Mus musculus Dnlz (DNL-type zinc finger protein) [Q9D113]

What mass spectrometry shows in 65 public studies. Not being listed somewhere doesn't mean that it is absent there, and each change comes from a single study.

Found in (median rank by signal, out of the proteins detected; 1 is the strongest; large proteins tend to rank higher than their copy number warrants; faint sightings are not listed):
MIN6 cells | rank 1900 of 8300 (1 study)
brown adipose tissue | rank 2200 of 6000 (3 studies, 2200 to 2800)
heart left ventricle | rank 1900 of 4200 (1 study)
left ventricle | rank 2200 of 4900 (3 studies, 1500 to 2400)
right ventricle | rank 2600 of 5100 (1 study)
MII oocytes | rank 2800 of 5200 (2 studies, 2400 to 3200)
heart | rank 2700 of 4800 (11 studies, middle half 2000 to 3000)
liver | rank 3300 of 6900 (12 studies, middle half 2800 to 4300)
glomerulus | rank 3500 of 7400 (2 studies, 2700 to 4300)
astrocytes | rank 3400 of 6200 (1 study)
ovary | rank 3800 of 7900 (1 study)
late 1-cell embryo | rank 3200 of 5200 (2 studies, 2700 to 3700)
subcutaneous adipose tissue | rank 4300 of 8700 (1 study)
pancreas | rank 4100 of 7900 (1 study)
small cell lung cancer cells | rank 3600 of 5700 (1 study)
left atrium | rank 3600 of 5500 (1 study)
subcutaneous white adipose tissue | rank 4000 of 6900 (2 studies, 3100 to 5000)
visceral adipose tissue | rank 4500 of 8700 (1 study)
embryonic stem cells | rank 3700 of 5600 (3 studies, 2300 to 5500)
right atrium | rank 3600 of 5500 (1 study)
brain | rank 4200 of 6900 (4 studies, 3800 to 4700)
colon | rank 4900 of 8800 (1 study)
kidney | rank 4800 of 7900 (3 studies, 4200 to 5700)
cerebral cortex | rank 4800 of 7700 (2 studies, 4400 to 5200)
cardiac outflow tract | rank 4300 of 6200 (1 study)
embryonic fibroblasts | rank 4900 of 7800 (2 studies, 4200 to 5700)
hippocampus | rank 4900 of 7300 (1 study)
colon epithelial cells | rank 4900 of 7300 (2 studies, 4700 to 5100)
gonadal white adipocytes | rank 5100 of 7600 (1 study)
dorsal root ganglion | rank 5900 of 8800 (2 studies, 5400 to 6500)

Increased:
activated vs naive — primary B cells from mouse lymph nodes — quantified only in Activated control (n=3)
CD3/CD28 activation for 48 h vs non-stimulated, empty vector — primary CD4+ T cells from mice transduced with an empty vector — 1.6-fold (n=4)
CD3/CD28 stimulation for 48 h vs not stimulated, Foxk1 knockout — CD8+ T cells from wild-type mice — 2-fold (n=4)
CYLD-deficient vs wild-type, day 3 of reprogramming — mouse embryonic fibroblasts and early iPSC colonies during reprogramming with Yamanaka factors — quantified only in KO day 3 (n=3)
Ssbp1 knockout vs control — ultrapure mitochondria isolated from hearts of 17-week-old mice — 1.4-fold (n=5)
Lrrc58 siRNA A vs scramble siRNA — primary hepatocytes isolated from mouse liver, cultured — 1.6-fold (n=5)
4 weeks vs 1 week of age — kidney of C57BL/6J mice — 1.7-fold (n=10)
IMT vs vehicle, both on a chow diet — ultrapure mitochondria isolated from liver of adult male C57BL/6N mice on a chow diet — 1.6-fold (n=3)
cold (5 °C) vs thermoneutral (30 °C), 3 weeks — subcutaneous white adipose tissue of male C57BL/6J mice — 1.9-fold (n=5)

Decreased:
Pkp2 conditional knockout vs control — right ventricle of mice — 1.5-fold (n=5)

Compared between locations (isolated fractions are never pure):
left atrium vs left ventricle — heart tissue of mice — 3-fold lower (n=3)
right atrium vs right ventricle — heart tissue of mice — 2.3-fold lower (n=3)